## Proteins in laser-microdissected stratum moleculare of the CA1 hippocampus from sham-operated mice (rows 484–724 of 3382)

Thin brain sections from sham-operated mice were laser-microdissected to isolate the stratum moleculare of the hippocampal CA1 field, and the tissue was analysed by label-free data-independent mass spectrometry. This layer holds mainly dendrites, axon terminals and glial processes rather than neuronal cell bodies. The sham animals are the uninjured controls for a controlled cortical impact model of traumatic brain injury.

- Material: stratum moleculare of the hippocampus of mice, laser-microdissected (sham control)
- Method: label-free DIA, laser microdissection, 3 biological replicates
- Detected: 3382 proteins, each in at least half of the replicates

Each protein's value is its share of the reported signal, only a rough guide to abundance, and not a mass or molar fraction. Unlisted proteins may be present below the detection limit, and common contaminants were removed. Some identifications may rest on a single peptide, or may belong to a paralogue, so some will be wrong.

| rank | gene | protein id | share (%) |
| --- | --- | --- | --- |
| 484 | Nipsnap2 | O55126 | 0.033 |
| 485 | Ndufa5 | Q9CPP6 | 0.033 |
| 486 | Thtpa | Q8JZL3 | 0.033 |
| 487 | Nudt10/Nudt11 | P0C027 | 0.033 |
| 488 | Lin7c | O88952 | 0.033 |
| 489 | Acot7 | Q91V12 | 0.033 |
| 490 | Actn1 | Q7TPR4 | 0.033 |
| 491 | Ppp1cc | P63087 | 0.033 |
| 492 | Apoe | P08226 | 0.033 |
| 493 | Stmn1 | P54227 | 0.033 |
| 494 | Git1 | Q68FF6 | 0.033 |
| 495 | Hnrnpk | P61979 | 0.033 |
| 496 | Gpr158 | Q8C419 | 0.032 |
| 497 | Mcu | Q3UMR5 | 0.032 |
| 498 | Rab2a | P53994 | 0.032 |
| 499 | Pcmt1 | P23506 | 0.032 |
| 500 | Phyhip | Q8K0S0 | 0.032 |
| 501 | Etfb | Q9DCW4 | 0.032 |
| 502 | Cend1 | Q9JKC6 | 0.032 |
| 503 | Ppm1e | Q80TL0 | 0.032 |
| 504 | Rps4x | P62702 | 0.032 |
| 505 | Hepacam | Q640R3 | 0.032 |
| 506 | Dlg1 | Q811D0 | 0.031 |
| 507 | Psmb7 | P70195 | 0.031 |
| 508 | Pals2 | Q9JLB0 | 0.031 |
| 509 | Cspg5 | Q71M36 | 0.031 |
| 510 | Acot1 | O55137 | 0.031 |
| 511 | Rpl8 | P62918 | 0.031 |
| 512 | Dpysl4 | O35098 | 0.031 |
| 513 | Fasn | P19096 | 0.031 |
| 514 | Hprt1 | P00493 | 0.031 |
| 515 | Gng5 | Q80SZ7 | 0.031 |
| 516 | Prps1 | Q9D7G0 | 0.031 |
| 517 | Lgi1 | Q9JIA1 | 0.031 |
| 518 | Psmb6 | Q60692 | 0.031 |
| 519 | Rpl6 | P47911 | 0.031 |
| 520 | Slc30a3 | P97441 | 0.031 |
| 521 | Aldh5a1 | Q8BWF0 | 0.03 |
| 522 | Ndufb1 | P0DN34 | 0.03 |
| 523 | Rpl27a | P14115 | 0.03 |
| 524 | Psmb2 | Q9R1P3 | 0.03 |
| 525 | Nefm | P08553 | 0.03 |
| 526 | Cfl2 | P45591 | 0.03 |
| 527 | Nherf1 | P70441 | 0.03 |
| 528 | Kbtbd11 | Q8BNW9 | 0.03 |
| 529 | Rpl36 | P47964 | 0.03 |
| 530 | Gna11 | P21278 | 0.03 |
| 531 | Gsk3b | Q9WV60 | 0.03 |
| 532 | Ptpra | P18052 | 0.03 |
| 533 | Eif4h | Q9WUK2 | 0.029 |
| 534 | Grin2b | Q01097 | 0.029 |
| 535 | Gmfb | Q9CQI3 | 0.029 |
| 536 | Ndufa6 | Q9CQZ5 | 0.029 |
| 537 | Slc12a5 | Q91V14 | 0.029 |
| 538 | Agap2 | Q3UHD9 | 0.029 |
| 539 | Napb | P28663 | 0.029 |
| 540 | Pin1 | Q9QUR7 | 0.029 |
| 541 | Ndufa2 | Q9CQ75 | 0.029 |
| 542 | Dynll2 | Q9D0M5 | 0.029 |
| 543 | Tmod2 | Q9JKK7 | 0.029 |
| 544 | Naxe | Q8K4Z3 | 0.028 |
| 545 | Auh | Q9JLZ3 | 0.028 |
| 546 | Wasl | Q91YD9 | 0.028 |
| 547 | Rps3 | P62908 | 0.028 |
| 548 | Kalrn | A2CG49 | 0.028 |
| 549 | Synpo | Q8CC35 | 0.028 |
| 550 | Gpr37l1 | Q99JG2 | 0.028 |
| 551 | Atp6v1g2 | Q9WTT4 | 0.028 |
| 552 | Rims1 | Q99NE5 | 0.028 |
| 553 | Rhob | P62746 | 0.028 |
| 554 | Dnm3 | Q8BZ98 | 0.028 |
| 555 | Ppp1r7 | Q3UM45 | 0.028 |
| 556 | Cmpk1 | Q9DBP5 | 0.028 |
| 557 | Ppp1r9b | Q6R891 | 0.028 |
| 558 | Septin8 | Q8CHH9 | 0.028 |
| 559 | Cap1 | P40124 | 0.028 |
| 560 | Rps9 | Q6ZWN5 | 0.028 |
| 561 | Rpl18 | P35980 | 0.028 |
| 562 | Abracl | Q4KML4 | 0.028 |
| 563 | Tubb4a | Q9D6F9 | 0.028 |
| 564 | Prnp | P04925 | 0.028 |
| 565 | Rps13 | P62301 | 0.027 |
| 566 | Rab6a | P35279 | 0.027 |
| 567 | Myh9 | Q8VDD5 | 0.027 |
| 568 | Dpysl5 | Q9EQF6 | 0.027 |
| 569 | Pex5l | Q8C437 | 0.027 |
| 570 | Rtn3 | Q9ES97 | 0.027 |
| 571 | Prkcsh | O08795 | 0.027 |
| 572 | Cyfip2 | Q5SQX6 | 0.027 |
| 573 | Atp5mf | P56135 | 0.027 |
| 574 | Wipf3 | P0C7L0 | 0.027 |
| 575 | Alb | P07724 | 0.027 |
| 576 | Gabarapl2 | P60521 | 0.027 |
| 577 | Adam22 | Q9R1V6 | 0.027 |
| 578 | Ptms | Q9D0J8 | 0.027 |
| 579 | Hras | Q61411 | 0.027 |
| 580 | Mob4 | Q6PEB6 | 0.027 |
| 581 | Plec | Q9QXS1 | 0.027 |
| 582 | Lingo1 | Q9D1T0 | 0.027 |
| 583 | Anxa6 | P14824 | 0.027 |
| 584 | St13 | Q99L47 | 0.027 |
| 585 | Gatd3 | Q9D172 | 0.026 |
| 586 | Gabra1 | P62812 | 0.026 |
| 587 | Ppfia3 | P60469 | 0.026 |
| 588 | Snca | O55042 | 0.026 |
| 589 | Napa | Q9DB05 | 0.026 |
| 590 | Gpm6b | P35803 | 0.026 |
| 591 | Dpp10 | Q6NXK7 | 0.026 |
| 592 | Aldh7a1 | Q9DBF1 | 0.026 |
| 593 | Nlgn3 | Q8BYM5 | 0.026 |
| 594 | Tomm20 | Q9DCC8 | 0.026 |
| 595 | Aak1 | Q3UHJ0 | 0.026 |
| 596 | Slc2a1 | P17809 | 0.026 |
| 597 | Brk1 | Q91VR8 | 0.026 |
| 598 | Dlgap1 | Q9D415 | 0.026 |
| 599 | Pck2 | Q8BH04 | 0.026 |
| 600 | Wdr7 | Q920I9 | 0.026 |
| 601 | Hint1 | P70349 | 0.026 |
| 602 | Ahsa1 | Q8BK64 | 0.026 |
| 603 | Psat1 | Q99K85 | 0.025 |
| 604 | Cox5b | P19536 | 0.025 |
| 605 | Kctd12 | Q6WVG3 | 0.025 |
| 606 | Rab3b | Q9CZT8 | 0.025 |
| 607 | Snx12 | O70493 | 0.025 |
| 608 | Dnaja2 | Q9QYJ0 | 0.025 |
| 609 | Psma3 | O70435 | 0.025 |
| 610 | Hsph1 | Q61699 | 0.025 |
| 611 | Aldh2 | P47738 | 0.025 |
| 612 | Prkca | P20444 | 0.025 |
| 613 | Fkbp2 | P45878 | 0.025 |
| 614 | Hsp90b1 | P08113 | 0.025 |
| 615 | Aldh1l1 | Q8R0Y6 | 0.025 |
| 616 | Ppp2r2a | Q6P1F6 | 0.025 |
| 617 | Rhoa | Q9QUI0 | 0.025 |
| 618 | Pak1 | O88643 | 0.025 |
| 619 | Plpbp | Q9Z2Y8 | 0.024 |
| 620 | Banf1 | O54962 | 0.024 |
| 621 | Pde2a | Q922S4 | 0.024 |
| 622 | Map1lc3b | Q9CQV6 | 0.024 |
| 623 | Rala | P63321 | 0.024 |
| 624 | Aars1 | Q8BGQ7 | 0.024 |
| 625 | Praf2 | Q9JIG8 | 0.024 |
| 626 | Fabp7 | P51880 | 0.024 |
| 627 | Nutf2 | P61971 | 0.024 |
| 628 | Flot1 | O08917 | 0.024 |
| 629 | Pdcd6ip | Q9WU78 | 0.024 |
| 630 | Src | P05480 | 0.024 |
| 631 | Myh14 | Q6URW6 | 0.024 |
| 632 | Cpe | Q00493 | 0.024 |
| 633 | Gad2 | P48320 | 0.024 |
| 634 | Mif | P34884 | 0.024 |
| 635 | Grm5 | Q3UVX5 | 0.024 |
| 636 | Ndufs4 | Q9CXZ1 | 0.024 |
| 637 | Epb41l2 | O70318 | 0.024 |
| 638 | Ndufs8 | Q8K3J1 | 0.023 |
| 639 | Tbc1d10b | Q8BHL3 | 0.023 |
| 640 | Rap1gds1 | E9Q912 | 0.023 |
| 641 | Hspa1b/Hspa1a | P17879 | 0.023 |
| 642 | Ap3b2 | Q9JME5 | 0.023 |
| 643 | Psma5 | Q9Z2U1 | 0.023 |
| 644 | Madd | Q80U28 | 0.023 |
| 645 | Kcnab2 | P62482 | 0.023 |
| 646 | Espn | Q9ET47 | 0.023 |
| 647 | Opa1 | P58281 | 0.023 |
| 648 | Numbl | O08919 | 0.023 |
| 649 | Sgta | Q8BJU0 | 0.023 |
| 650 | Gprin1 | Q3UNH4 | 0.023 |
| 651 | Gng2 | P63213 | 0.023 |
| 652 | Ctnnd2 | O35927 | 0.023 |
| 653 | Canx | P35564 | 0.023 |
| 654 | Slc8a1 | P70414 | 0.023 |
| 655 | C1qbp | O35658 | 0.023 |
| 656 | Gars1 | Q9CZD3 | 0.023 |
| 657 | Ogt | Q8CGY8 | 0.023 |
| 658 | Ube2d3/Ube2d2 | P61079 | 0.023 |
| 659 | Gpd1 | P13707 | 0.023 |
| 660 | Ndufb5 | Q9CQH3 | 0.023 |
| 661 | Grhpr | Q91Z53 | 0.023 |
| 662 | Nap1l4 | Q78ZA7 | 0.023 |
| 663 | Ctnna2 | Q61301 | 0.023 |
| 664 | Me1 | P06801 | 0.023 |
| 665 | Shank1 | D3YZU1 | 0.022 |
| 666 | Abr | Q5SSL4 | 0.022 |
| 667 | Cadm4 | Q8R464 | 0.022 |
| 668 | H2az1/H2az2 | P0C0S6 | 0.022 |
| 669 | Slc6a17 | Q8BJI1 | 0.022 |
| 670 | Ptprs | B0V2N1 | 0.022 |
| 671 | Eloc | P83940 | 0.022 |
| 672 | Pabpc1 | P29341 | 0.022 |
| 673 | Iars2 | Q8BIJ6 | 0.022 |
| 674 | Phyhipl | Q8BGT8 | 0.022 |
| 675 | Fam136a | Q9CR98 | 0.022 |
| 676 | Vapb | Q9QY76 | 0.022 |
| 677 | Vapa | Q9WV55 | 0.022 |
| 678 | Homer2 | Q9QWW1 | 0.022 |
| 679 | Mink1 | Q9JM52 | 0.022 |
| 680 | Rgs7 | O54829 | 0.022 |
| 681 | Pgrmc2 | Q80UU9 | 0.022 |
| 682 | Pip4k2c | Q91XU3 | 0.022 |
| 683 | Eef1a2 | P62631 | 0.022 |
| 684 | Mtch1 | Q791T5 | 0.022 |
| 685 | Phactr1 | Q2M3X8 | 0.022 |
| 686 | Cops7a | Q9CZ04 | 0.022 |
| 687 | Nebl | Q9DC07 | 0.022 |
| 688 | Rpl15 | Q9CZM2 | 0.022 |
| 689 | Dctn2 | Q99KJ8 | 0.022 |
| 690 | Cttnbp2 | B9EJA2 | 0.022 |
| 691 | Pafah1b2 | Q61206 | 0.022 |
| 692 | Ak1 | Q9R0Y5 | 0.022 |
| 693 | Gdap1l1 | Q8VE33 | 0.022 |
| 694 | Ptprd | Q64487 | 0.021 |
| 695 | Sbf1 | Q6ZPE2 | 0.021 |
| 696 | Macroh2a1 | Q9QZQ8 | 0.021 |
| 697 | Hars1 | Q61035 | 0.021 |
| 698 | Pip5k1c | O70161 | 0.021 |
| 699 | Ndufb7 | Q9CR61 | 0.021 |
| 700 | Rock2 | P70336 | 0.021 |
| 701 | Septin11 | Q8C1B7 | 0.021 |
| 702 | Sri | Q6P069 | 0.021 |
| 703 | Gls | D3Z7P3 | 0.021 |
| 704 | Epha4 | Q03137 | 0.021 |
| 705 | Arhgdia | Q99PT1 | 0.021 |
| 706 | Qdpr | Q8BVI4 | 0.021 |
| 707 | Plxna4 | Q80UG2 | 0.021 |
| 708 | Rhot1 | Q8BG51 | 0.021 |
| 709 | Gnaz | O70443 | 0.021 |
| 710 | Ndufb10 | Q9DCS9 | 0.021 |
| 711 | Ftl1 | P29391 | 0.021 |
| 712 | Mt-Cyb | P00158 | 0.021 |
| 713 | Efhd2 | Q9D8Y0 | 0.021 |
| 714 | Crip2 | Q9DCT8 | 0.02 |
| 715 | Ak3 | Q9WTP7 | 0.02 |
| 716 | Cops3 | O88543 | 0.02 |
| 717 | Plppr4 | Q7TME0 | 0.02 |
| 718 | Lyrm4 | Q8K215 | 0.02 |
| 719 | Actbl2 | Q8BFZ3 | 0.02 |
| 720 | Nbea | Q9EPN1 | 0.02 |
| 721 | Ahcy | P50247 | 0.02 |
| 722 | Lancl2 | Q9JJK2 | 0.02 |
| 723 | Coro7 | Q9D2V7 | 0.02 |
| 724 | Dync1li1 | Q8R1Q8 | 0.02 |